Arabidopsis thaliana At3g59480, Probable fructokinase-4

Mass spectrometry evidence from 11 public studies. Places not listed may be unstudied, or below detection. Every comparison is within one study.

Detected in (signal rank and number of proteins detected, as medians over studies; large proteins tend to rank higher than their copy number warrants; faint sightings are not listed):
mature pollen  #260 of 3700 (1 study)
embryo  #420 of 1900 (1 study)
root  #1900 of 4700 (6 studies, 520 to 4400)
seed  #3600 of 7800 (1 study)

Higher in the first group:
Cvi-0 vs Col-0, imbibed seeds, monosomal fraction [seeds of Arabidopsis thaliana accession Cvi-0 vs seeds of Arabidopsis thaliana accession Col-0]: 2.8-fold (n=3)
carbon starvation vs control with carbon [Arabidopsis thaliana Col-0 plants]: 18-fold (n=4)
carbon starvation vs control with carbon, in atg5 knockout [Arabidopsis thaliana plants]: 25-fold (n=4)
carbon starvation vs control with carbon, in atg7 knockout [Arabidopsis thaliana plants]: 10-fold (n=4)
carbon starvation vs control with carbon, in atg8 nine-gene mutant [Arabidopsis thaliana plants]: 12-fold (n=4)

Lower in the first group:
G. diazotrophicus PAL5 volatiles (21 days) vs no volatiles [roots of Arabidopsis thaliana seedlings]: 1.6-fold (n=3)
nitrogen starvation vs control with nitrogen [Arabidopsis thaliana Col-0 plants]: 4.8-fold (n=4)
nitrogen starvation vs control with nitrogen, in atg5 knockout [Arabidopsis thaliana plants]: 2.9-fold (n=4)
nitrogen starvation vs control with nitrogen, in atg7 knockout [Arabidopsis thaliana plants]: 5.1-fold (n=4)
nitrogen starvation vs control with nitrogen, in atg8 nine-gene mutant [Arabidopsis thaliana plants]: 4.1-fold (n=4)